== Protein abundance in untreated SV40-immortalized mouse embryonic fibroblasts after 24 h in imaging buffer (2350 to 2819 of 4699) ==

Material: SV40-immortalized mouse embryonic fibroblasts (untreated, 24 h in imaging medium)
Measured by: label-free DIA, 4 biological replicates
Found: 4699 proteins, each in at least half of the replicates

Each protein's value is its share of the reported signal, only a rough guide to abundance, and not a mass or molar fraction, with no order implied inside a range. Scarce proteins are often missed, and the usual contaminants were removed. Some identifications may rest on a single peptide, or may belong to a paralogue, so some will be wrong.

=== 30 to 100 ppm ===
AP2-associated protein kinase 1 (Aak1); Alanyl-tRNA editing protein Aarsd1 (Aarsd1); Lysophosphatidylserine lipase ABHD12 (Abhd12); 1-acylglycerol-3-phosphate O-acyltransferase ABHD5 (Abhd5); Arf-GAP with coiled-coil, ANK repeat and PH domain-containing protein 2 (Acap2); Medium-chain acyl-CoA ligase ACSF2, mitochondrial (Acsf2); Actin, alpha skeletal muscle (Acta1); Actin-related protein 10 (Actr10); Adenosine deaminase (Ada).
Adipose-secreted signaling protein (Adissp); 2-aminoethanethiol dioxygenase (Ado); Afadin (Afdn); Arf-GAP domain and FG repeat-containing protein 1 (Agfg1); Acylglycerol kinase, mitochondrial (Agk); Protein ELYS (Ahctf1); GTP:AMP phosphotransferase AK3, mitochondrial (Ak3); Adenylate kinase isoenzyme 6 (Ak6); Proline-rich AKT1 substrate 1 (Akt1s1).
Delta-aminolevulinic acid dehydratase (Alad); Aldehyde dehydrogenase family 3 member A2 (Aldh3a2); Homeobox protein aristaless-like 4 (Alx4); AMP deaminase 2 (Ampd2); Anaphase-promoting complex subunit 1 (Anapc1); Anoctamin-10 (Ano10); AP-3 complex subunit delta-1 (Ap3d1); Amyloid beta A4 precursor protein-binding family B member 1-interacting protein (Apbb1ip); Rho GTPase-activating protein 42 (Arhgap42).
E3 ubiquitin-protein ligase ARIH1 (Arih1); ADP-ribosylation factor-like protein 6 (Arl6); ADP-ribosylation factor-like protein 8B (Arl8b); Armadillo repeat-containing protein 6 (Armc6); Armadillo repeat-containing protein 8 (Armc8); Tether containing UBX domain for GLUT4 (Aspscr1); Cyclic AMP-dependent transcription factor ATF-1 (Atf1); Transcriptional regulator ATRX (Atrx); Aurora kinase B (Aurkb).
Late secretory pathway protein AVL9 homolog (Avl9); Branched-chain-amino-acid aminotransferase, mitochondrial (Bcat2); BRCA2 and CDKN1A-interacting protein (Bccip); BH3-interacting domain death agonist (Bid); Biogenesis of lysosome-related organelles complex 1 subunit 6 (Bloc1s6); Golgi-resident adenosine 3',5'-bisphosphate 3'-phosphatase (Bpnt2); BRCA1-associated protein (Brap); Bromodomain-containing protein 4 (Brd4); Carnosine N-methyltransferase (Carnmt1).
Peripheral plasma membrane protein CASK (Cask); Caveolin-2 (Cav2); Coiled-coil domain-containing protein 12 (Ccdc12); Coiled-coil domain-containing protein 25 (Ccdc25); Cyclin-A2 (Ccna2); Cyclin-L1 (Ccnl1); Cell division cycle protein 27 homolog (Cdc27); Cdc42 effector protein 4 (Cdc42ep4); CDC42 small effector protein 1 (Cdc42se1).
Parafibromin (Cdc73); Cyclin-dependent kinase 5 (Cdk5); CDKN2A-interacting protein (Cdkn2aip); Centrosomal protein of 55 kDa (Cep55); Cilia- and flagella-associated protein 20 (Cfap20); Chromatin assembly factor 1 subunit A (Chaf1a); Chromosome alignment-maintaining phosphoprotein 1 (Champ1); Charged multivesicular body protein 1a (Chmp1a); Calcineurin B homologous protein 1 (Chp1).
Anamorsin (Ciapin1); CLIP-associating protein 1 (Clasp1); CLIP-associating protein 2 (Clasp2); Cap-specific mRNA (nucleoside-2'-O-)-methyltransferase 1 (Cmtr1); CCR4-NOT transcription complex subunit 2 (Cnot2); CCR4-NOT transcription complex subunit 3 (Cnot3); Cordon-bleu protein-like 1 (Cobll1); Collagen alpha-1(IV) chain (Col4a1); Collagen alpha-2(V) chain (Col5a2).
Collectin-12 (Colec12); COMM domain-containing protein 3 (Commd3); Coatomer subunit gamma-2 (Copg2); Cleavage and polyadenylation specificity factor subunit 2 (Cpsf2); Cleavage and polyadenylation specificity factor subunit 3 (Cpsf3); Cleavage and polyadenylation specificity factor subunit 4 (Cpsf4); Crooked neck-like protein 1 (Crnkl1); Quinone oxidoreductase (Cryz); Casein kinase I isoform alpha (Csnk1a1).
Casein kinase I isoform delta (Csnk1d); Cleavage stimulation factor subunit 1 (Cstf1); Catenin alpha-2 (Ctnna2); RNA polymerase-associated protein CTR9 homolog (Ctr9); Coxsackievirus and adenovirus receptor homolog (Cxadr); Cytochrome b-245 chaperone 1 (Cybc1); CXXC motif containing zinc binding protein (Czib); UPF0462 protein C4orf33 homolog (D3Ertd751e); Dystroglycan 1 (Dag1).
Lariat debranching enzyme (Dbr1); DDB1- and CUL4-associated factor 13 (Dcaf13); DDB1- and CUL4-associated factor 7 (Dcaf7); DDB1- and CUL4-associated factor 8 (Dcaf8); Dynactin subunit 5 (Dctn5); DCN1-like protein 5 (Dcun1d5); DENN domain-containing protein 10 (Dennd10); 7-dehydrocholesterol reductase (Dhcr7); Deoxyhypusine synthase (Dhps).
Dehydrogenase/reductase SDR family member 7B (Dhrs7b); ATP-dependent RNA helicase DHX8 (Dhx8); Protein diaphanous homolog 1 (Diaph1); Disks large-associated protein 5 (Dlgap5); 5-hydroxymethyl-dUMP N-hydrolase (Dnph1); Zinc finger protein ubi-d4 (Dpf2); Dystonin (Dst); Thymidylate kinase (Dtymk); Dual specificity protein phosphatase 3 (Dusp3).
Segment polarity protein dishevelled homolog DVL-2 (Dvl2); Endothelin-converting enzyme 1 (Ece1); Extracellular matrix protein 1 (Ecm1); Enhancer of mRNA-decapping protein 3 (Edc3); Early endosome antigen 1 (Eea1); EF-hand domain-containing protein D2 (Efhd2); Eukaryotic translation initiation factor 1A (Eif1a); Translation initiation factor eIF2B subunit epsilon (Eif2b5); Engulfment and cell motility protein 2 (Elmo2).
Very long chain fatty acid elongase 5 (Elovl5); Elongator complex protein 2 (Elp2); Elongator complex protein 4 (Elp4); Alpha-endosulfine (Ensa); Mammalian ependymin-related protein 1 (Epdr1); 3'-5' exoribonuclease 1 (Eri1); ESF1 homolog (Esf1); Nuclease EXOG, mitochondrial (Exog); Exosome complex component RRP4 (Exosc2).
Exosome complex component RRP40 (Exosc3); Exosome complex component RRP41 (Exosc4); Exosome complex component RRP43 (Exosc8); Acyl-CoA (8-3)-desaturase (Fads1); Fatty acid desaturase 3 (Fads3); Protein FAM107B (Fam107b); F-box only protein 2 (Fbxo2); Ferredoxin-2, mitochondrial (Fdx2); Peptidyl-prolyl cis-trans isomerase FKBP7 (Fkbp7).
Fibronectin type III domain-containing protein 3B (Fndc3b); Protein farnesyltransferase/geranylgeranyltransferase type-1 subunit alpha (Fnta); Ferric-chelate reductase 1 (FRRS1); 40S small subunit processome assembly factor 1 (Fsaf1); Follistatin-related protein 1 (Fstl1); RNA-binding protein FXR2 (Fxr2); Gamma-aminobutyric acid receptor-associated protein-like 1 (Gabarapl1); Large ribosomal subunit protein mL64 (Gadd45gip1); Cyclin-G-associated kinase (Gak).
N-acetylgalactosaminyltransferase 7 (Galnt7); Glucose-induced degradation protein 8 homolog (Gid8); GRB10-interacting GYF protein 2 (Gigyf2); DNA replication complex GINS protein PSF2 (Gins2); DNA replication complex GINS protein PSF3 (Gins3); DNA replication complex GINS protein SLD5 (Gins4); Glycerol kinase (Gk); Mannose-1-phosphate guanylyltransferase regulatory subunit alpha (Gmppa); Guanine nucleotide-binding protein G(q) subunit alpha (Gnaq).
Glucosamine 6-phosphate N-acetyltransferase (Gnpnat1); Golgin subfamily A member 2 (Golga2); GPI-anchor transamidase component GPAA1 (Gpaa1); Gephyrin (Gphn); Alanine aminotransferase 2 (Gpt2); Phospholipid hydroperoxide glutathione peroxidase GPX4 (Gpx4); Probable glutathione peroxidase 8 (Gpx8); Glyoxylate reductase/hydroxypyruvate reductase (Grhpr); Beta-adrenergic receptor kinase 1 (Grk2).
GrpE protein homolog 2, mitochondrial (Grpel2); G-rich sequence factor 1 (Grsf1); Glutathione synthetase (Gss); Glycogenin-1 (Gyg1); Glycogen [starch] synthase, muscle (Gys1); Very-long-chain (3R)-3-hydroxyacyl-CoA dehydratase 2 (Hacd2); Histone deacetylase 2 (Hdac2); E3 ubiquitin-protein ligase HECTD1 (Hectd1); 3-hydroxyisobutyrate dehydrogenase, mitochondrial (Hibadh).
Protein Hook homolog 3 (Hook3); Hsp70-binding protein 1 (Hspbp1); 17S U2 SnRNP complex component HTATSF1 (Htatsf1); Serine protease HTRA1 (Htra1); Serine protease HTRA2, mitochondrial (Htra2); Integrin-linked kinase-associated serine/threonine phosphatase 2C (Ilkap); U3 small nucleolar ribonucleoprotein protein IMP4 (Imp4); Inosine-5'-monophosphate dehydrogenase 1 (Impdh1); Inhibitor of growth protein 3 (Ing3).
Inhibitor of growth protein 5 (Ing5); Importin-11 (Ipo11); Importin-8 (Ipo8); Isochorismatase domain-containing protein 1 (Isoc1); Inositol 1,4,5-trisphosphate-gated calcium channel ITPR3 (Itpr3); Isovaleryl-CoA dehydrogenase, mitochondrial (Ivd); KN motif and ankyrin repeat domain-containing protein 2 (Kank2); Keratinocyte-associated transmembrane protein 2 (Kct2); ER lumen protein-retaining receptor 2 (Kdelr2).
Lysine-specific histone demethylase 1A (Kdm1a); Importin subunit alpha-3 (Kpna4); GTPase KRas (Kras); Kynurenine--oxoglutarate transaminase 3 (Kyat3); Endoribonuclease LACTB2 (Lactb2); Ragulator complex protein LAMTOR2 (Lamtor2); LEM domain-containing protein 2 (Lemd2); LIM domain-containing protein 2 (Limd2); Protein lin-7 homolog C (Lin7c).
Lysosomal acid lipase/cholesteryl ester hydrolase (Lipa); Lipase maturation factor 2 (Lmf2); Phosphatidate phosphatase LPIN3 (Lpin3); Lipopolysaccharide-responsive and beige-like anchor protein (Lrba); Large subunit GTPase 1 homolog (Lsg1); Protein LSM12 (Lsm12); Protein LZIC (Lzic); Putative nucleotidyltransferase MAB21L1 (Mab21l1/Mab21l2); Core histone macro-H2A.2 (Macroh2a2).
Mitogen-activated protein kinase kinase kinase kinase 5 (Map4k5); Mitogen-activated protein kinase 14 (Mapk14); Microtubule-associated protein RP/EB family member 2 (Mapre2); Mitochondrial antiviral-signaling protein (Mavs); Mediator of RNA polymerase II transcription subunit 10 (Med10); Mediator of RNA polymerase II transcription subunit 20 (Med20); Mediator of RNA polymerase II transcription subunit 22 (Med22); Methionine aminopeptidase 2 (Metap2); RNA-binding E3 ubiquitin-protein ligase MEX3C (Mex3c/Mex3d/Mex3b).
Microfibrillar-associated protein 1 (Mfap1); Calcium uptake protein 1, mitochondrial (Micu1); Protein MIX23 (Mix23); Protein MON2 homolog (Mon2); Motile sperm domain-containing protein 2 (Mospd2); Mitochondrial pyruvate carrier 2 (Mpc2); U3 small nucleolar ribonucleoprotein protein MPP10 (Mphosph10); Mannose-6-phosphate isomerase (Mpi); 3-mercaptopyruvate sulfurtransferase (Mpst).
Double-strand break repair protein MRE11 (Mre11); Large ribosomal subunit protein uL11m (Mrpl11); Large ribosomal subunit protein bL21m (Mrpl21); Large ribosomal subunit protein uL23m (Mrpl23); Large ribosomal subunit protein bL28m (Mrpl28); Large ribosomal subunit protein uL3m (Mrpl3); Large ribosomal subunit protein mL41 (Mrpl41); Large ribosomal subunit protein mL43 (Mrpl43); Large ribosomal subunit protein mL52 (Mrpl52).
Large ribosomal subunit protein bL9m (Mrpl9); Small ribosomal subunit protein mS25 (Mrps25); Small ribosomal subunit protein mS26 (Mrps26); Small ribosomal subunit protein uS5m (Mrps5); Small ribosomal subunit protein uS9m (Mrps9); Metastasis-associated protein MTA1 (Mta1); Cytochrome c oxidase subunit 1 (Mtco1); NADH-ubiquinone oxidoreductase chain 1 (Mtnd1); Diphosphomevalonate decarboxylase (Mvd).
N-alpha-acetyltransferase 50 (Naa50); Condensin-2 complex subunit G2 (Ncapg2); Neutral cholesterol ester hydrolase 1 (Nceh1); SH2/SH3 adapter protein Nck1 (Nck1); Nuclear receptor coactivator 5 (Ncoa5); NADH dehydrogenase [ubiquinone] 1 alpha subcomplex subunit 11 (Ndufa11); NADH dehydrogenase [ubiquinone] 1 alpha subcomplex subunit 3 (Ndufa3); NADH dehydrogenase [ubiquinone] 1 alpha subcomplex subunit 6 (Ndufa6); NADH dehydrogenase [ubiquinone] 1 alpha subcomplex subunit 7 (Ndufa7).
NADH dehydrogenase [ubiquinone] 1 beta subcomplex subunit 7 (Ndufb7); NADH dehydrogenase [ubiquinone] iron-sulfur protein 6, mitochondrial (Ndufs6); NADH dehydrogenase [ubiquinone] flavoprotein 3, mitochondrial (Ndufv3); Serine/threonine-protein kinase Nek7 (Nek7); Negative elongation factor D (Nelfcd); Nuclear factor 1 X-type (Nfix); Neuroguidin (Ngdn); NIF3-like protein 1 (Nif3l1); 60S ribosome subunit biogenesis protein NIP7 homolog (Nip7).
Notchless protein homolog 1 (Nle1); Glycylpeptide N-tetradecanoyltransferase 2 (Nmt2); RNA-binding protein NOB1 (Nob1); Nucleolar complex protein 2 homolog (Noc2l); Nucleolar complex protein 4 homolog (Noc4l); Nucleolar protein 11 (Nol11); Nucleolar protein 6 (Nol6); U3 small nucleolar RNA-associated protein NOL7 (Nol7); Nuclear respiratory factor 1 (Nrf1).
Nurim (Nrm); E3 SUMO-protein ligase NSE2 (Nsmce2); Cytosolic purine 5'-nucleotidase (Nt5c2); 7-methylguanosine phosphate-specific 5'-nucleotidase (Nt5c3b); 5'-nucleotidase domain-containing protein 3 (Nt5dc3); Cytosolic Fe-S cluster assembly factor NUBP2 (Nubp2); Nucleoporin NUP188 (Nup188); Nucleoporin p58/p45 (Nup58); Nucleolar and spindle-associated protein 1 (Nusap1).
Origin recognition complex subunit 1 (Orc1); Oxysterol-binding protein-related protein 11 (Osbpl11); Oxysterol-binding protein-related protein 9 (Osbpl9); tRNA N6-adenosine threonylcarbamoyltransferase (Osgep); OTU domain-containing protein 4 (Otud4); Mitochondrial inner membrane protein OXA1L (Oxa1l); PRKC apoptosis WT1 regulator protein (Pawr); Propionyl-CoA carboxylase alpha chain, mitochondrial (Pcca); Programmed cell death protein 2 (Pdcd2).
Retinal rod rhodopsin-sensitive cGMP 3',5'-cyclic phosphodiesterase subunit delta (Pde6d); Platelet-derived growth factor receptor alpha (Pdgfra); PDZ and LIM domain protein 2 (Pdlim2); Peflin (Pef1); Peroxisomal targeting signal 1 receptor (Pex5); ATP-dependent 6-phosphofructokinase, muscle type (Pfkm); Phosphatase and actin regulator 4 (Phactr4); Phosphorylated adapter RNA export protein (Phax); PH-interacting protein (Phip).
Phosphatidylinositol 4-kinase type 2-alpha (Pi4k2a); E3 SUMO-protein ligase PIAS4 (Pias4); GPI-anchor transamidase (Pigk); Type 1 phosphatidylinositol 4,5-bisphosphate 4-phosphatase (Pip4p1); Phosphatidylinositol transfer protein alpha isoform (Pitpna); 1-phosphatidylinositol 4,5-bisphosphate phosphodiesterase beta-3 (Plcb3); Protein O-glucosyltransferase 1 (Poglut1); DNA-directed RNA polymerase I subunit RPA43 (Polr1f); DNA-directed RNA polymerase I subunit RPA12 (Polr1h).
DNA-directed RNA polymerase II subunit RPB1 (Polr2a); Peptidyl-prolyl cis-trans isomerase-like 4 (Ppil4); Protein phosphatase 1B (Ppm1b); Serine/threonine-protein phosphatase 1 regulatory subunit 10 (Ppp1r10); Serine/threonine-protein phosphatase 2A 65 kDa regulatory subunit A beta isoform (Ppp2r1b); Serine/threonine-protein phosphatase 2B catalytic subunit beta isoform (Ppp3cb); Serine/threonine-protein phosphatase 4 regulatory subunit 1 (Ppp4r1); Serine/threonine-protein phosphatase 4 regulatory subunit 2 (Ppp4r2); Serine/threonine-protein phosphatase 5 (Ppp5c).
PML-RARA-regulated adapter molecule 1 (Pram1); Guanine nucleotide-exchange factor SEC12 (Preb); cAMP-dependent protein kinase catalytic subunit beta (Prkacb); Protein kinase C alpha type (Prkca); Serine/threonine-protein kinase PRP4 homolog (Prp4k); Ribose-phosphate pyrophosphokinase 2 (Prps2); Phosphoribosyl pyrophosphate synthase-associated protein 2 (Prpsap2); Protein PRRC2A (Prrc2a); Proteasome assembly chaperone 2 (Psmg2).
Prostaglandin F2 receptor negative regulator (Ptgfrn); Prostaglandin reductase-3 (Ptgr3); Tyrosine-protein phosphatase non-receptor type 1 (Ptpn1); Tyrosine-protein phosphatase non-receptor type 2 (Ptpn2); Pumilio homolog 1 (Pum1); Pseudouridylate synthase 1 homolog (Pus1); Uncharacterized protein C1orf198 homolog (Q8C3W1); Uncharacterized protein C11orf98 homolog (Q9D937); Queuine tRNA-ribosyltransferase accessory subunit 2 (Qtrt2).
Ras-related protein Rab-33B (Rab33b); GEL complex subunit OPTI (Rab5if); Ras-related protein Rab-6B (Rab6b); Ankycorbin (Rai14); Ras-related protein Ral-B (Ralb); Ras-related protein Rap-2b (Rap2b); Ras GTPase-activating protein 3 (Rasa3); Retinoblastoma-binding protein 5 (Rbbp5); Pre-mRNA-splicing factor RBM22 (Rbm22).
RNA-binding protein 27 (Rbm27); E3 ubiquitin-protein ligase RBX1 (Rbx1); Receptor expression-enhancing protein 4 (Reep4); N-acylglucosamine 2-epimerase (Renbp); Regulator of G-protein signaling 12 (Rgs12); Rhomboid-related protein 4 (Rhbdd1); Rho-related GTP-binding protein RhoC (Rhoc); E3 ubiquitin-protein ligase RING2 (Rnf2); RNA polymerase II-associated protein 3 (Rpap3).
RRP15-like protein (Rrp15); Probable ribosome biogenesis protein RLP24 (Rsl24d1); RNA polymerase-associated protein RTF1 homolog (Rtf1); SAP30-binding protein (Sap30bp); SAM and SH3 domain-containing protein 1 (Sash1); SR-related and CTD-associated factor 8 (Scaf8); Secretory carrier-associated membrane protein 1 (Scamp1); Saccharopine dehydrogenase-like oxidoreductase (Sccpdh); SCY1-like protein 2 (Scyl2).
Syntenin-1 (Sdcbp); Splicing regulator SDE2 (Sde2); Stromal cell-derived factor 2 (Sdf2); Stromal cell-derived factor 2-like protein 1 (Sdf2l1); Nucleoporin SEH1 (Seh1l); Selenoprotein K (Selenok); Swi5-dependent recombination DNA repair protein 1 homolog (Sfr1); SH3 domain-binding glutamic acid-rich-like protein 2 (Sh3bgrl2); SHC-transforming protein 1 (Shc1).
Monocarboxylate transporter 4 (Slc16a3); Mitochondrial carnitine/acylcarnitine carrier protein (Slc25a20); Zinc transporter SLC39A7 (Slc39a7); Sodium/myo-inositol cotransporter (Slc5a3); Sodium- and chloride-dependent glycine transporter 1 (Slc6a9); SAFB-like transcription modulator (Sltm); Small acidic protein (Smap); SWI/SNF-related matrix-associated actin-dependent regulator of chromatin subfamily D member 2 (Smarcd2); Survival of motor neuron-related-splicing factor 30 (Smndc1).
Spermine synthase (Sms); Synaptosomal-associated protein 23 (Snap23); Sterol O-acyltransferase 1 (Soat1); Vinexin (Sorbs3); Sperm-associated antigen 7 (Spag7); C-Jun-amino-terminal kinase-interacting protein 4 (Spag9); Spartin (Spart); Maspardin (Spg21); Proto-oncogene tyrosine-protein kinase Src (Src).
Signal transducing adapter molecule 1 (Stam); Striatin (Strn); Striatin-3 (Strn3); Syntaxin-5 (Stx5); Syntaxin-7 (Stx7); SUN domain-containing protein 1 (Sun1); Transcription elongation factor SPT6 (Supt6h); Surfeit locus protein 1 (Surf1); Switch-associated protein 70 (Swap70).
Synapse-associated protein 1 (Syap1); Synaptogyrin-3 (Syngr3); Synaptophysin-like protein 1 (Sypl1); Threonine--tRNA ligase, mitochondrial (Tars2); Tax1-binding protein 3 (Tax1bp3); TBC1 domain family member 8B (Tbc1d8b); F-box-like/WD repeat-containing protein TBL1XR1 (Tbl1xr1); THO complex subunit 1 (Thoc1); THO complex subunit 2 (Thoc2).
Mitochondrial import inner membrane translocase subunit Tim10 B (Timm10b); Mitochondrial import inner membrane translocase subunit Tim29 (Timm29); TIP41-like protein (Tiprl); Transmembrane emp24 domain-containing protein 1 (Tmed1); Transmembrane protein 115 (Tmem115); Putative divalent cation/proton antiporter TMEM165 (Tmem165); Transmembrane protein 214 (Tmem214); Transmembrane protein 9B (Tmem9b); Thymosin beta-10 (Tmsb10).
Thioredoxin-related transmembrane protein 2 (Tmx2); Thioredoxin-related transmembrane protein 4 (Tmx4); 182 kDa tankyrase-1-binding protein (Tnks1bp1); Toll-interacting protein (Tollip); Torsin-1A-interacting protein 2 (Tor1aip2); Trophoblast glycoprotein (Tpbg); Targeting protein for Xklp2 (Tpx2); TraB domain-containing protein (Trabd); Translocating chain-associated membrane protein 2 (Tram2).
E3 ubiquitin-protein ligase TRIM32 (Trim32); E3 ubiquitin-protein ligase TRIP12 (Trip12); Thyroid receptor-interacting protein 6 (Trip6); tRNA (uracil-5-)-methyltransferase homolog A (Trmt2a); Tumor susceptibility gene 101 protein (Tsg101); Translin-associated protein X (Tsnax); Translocator protein (Tspo); Twinfilin-2 (Twf2); Alpha-taxilin (Txlna).
Uveal autoantigen with coiled-coil domains and ankyrin repeats (Uaca); Ubiquitin-conjugating enzyme E2 J1 (Ube2j1); Ubiquitin-protein ligase E3A (Ube3a); UBX domain-containing protein 7 (Ubxn7); Uracil phosphoribosyltransferase homolog (Uprt); Ubiquitin carboxyl-terminal hydrolase 10 (Usp10); Ubiquitin carboxyl-terminal hydrolase 39 (Usp39); Probable U3 small nucleolar RNA-associated protein 11 (Utp11); Small subunit processome component 20 homolog (Utp20).
Protein VAC14 homolog (Vac14); Vesicle-associated membrane protein 3 (Vamp3); Vesicle-associated membrane protein 7 (Vamp7); Vacuolar protein-sorting-associated protein 25 (Vps25); Vacuolar protein sorting-associated protein 26C (Vps26c); WASH complex subunit 2 (Washc2); WASH complex subunit 4 (Washc4); WASH complex subunit 5 (Washc5); WW domain-binding protein 2 (Wbp2).
WD repeat-containing protein 11 (Wdr11); WD repeat-containing protein 26 (Wdr26); pre-mRNA 3' end processing protein WDR33 (Wdr33); WD repeat-containing protein 82 (Wdr82); WD repeat domain phosphoinositide-interacting protein 2 (Wipi2); Protein WWC2 (Wwc2); X-ray repair cross-complementing protein 5 (Xrcc5); Tyrosine--tRNA ligase, mitochondrial (Yars2); Protein YIF1B (Yif1b).
ATP-dependent zinc metalloprotease YME1L1 (Yme1l1); Protein yippee-like 5 (Ypel5); YTH domain-containing protein 1 (Ythdc1); YTH domain-containing family protein 1 (Ythdf1); Zinc finger CCCH domain-containing protein 11A (Zc3h11a); Zinc finger CCCH domain-containing protein 18 (Zc3h18); Zinc finger C3HC-type protein 1 (Zc3hc1); Palmitoyltransferase ZDHHC20 (Zdhhc20); Zinc finger protein 148 (Znf148).
Zinc-regulated GTPase metalloprotein activator 1 (Zng1); Zinc finger protein ZPR1 (Zpr1).